## U6 snRNA-associated Sm-like protein LSm3 (LSm3), Drosophila melanogaster [Q8IMX8]

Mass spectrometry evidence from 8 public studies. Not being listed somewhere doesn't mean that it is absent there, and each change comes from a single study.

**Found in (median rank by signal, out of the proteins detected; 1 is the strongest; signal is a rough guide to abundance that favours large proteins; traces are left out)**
S2R+ cells	rank 1300 of 4200 (1 study)
larva	rank 2100 of 5100 (2 studies, 800 to 3300)
prepupa	rank 2500 of 6900 (1 study)
testis	rank 2900 of 5700 (1 study)
whole body	rank 3100 of 4900 (2 studies, 2000 to 4100)

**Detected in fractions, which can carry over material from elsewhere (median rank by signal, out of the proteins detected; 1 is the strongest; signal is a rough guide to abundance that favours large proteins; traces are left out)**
embryo, nucleus	rank 470 of 3600 (1 study)
L2-4 cells, membranes	rank 720 of 3900 (1 study)
L2-4 cells, soluble nuclear extract	rank 870 of 3800 (1 study)
L2-4 cells, cytoplasm	rank 830 of 3300 (1 study)
L2-4 cells, chromatin	rank 1000 of 3400 (1 study)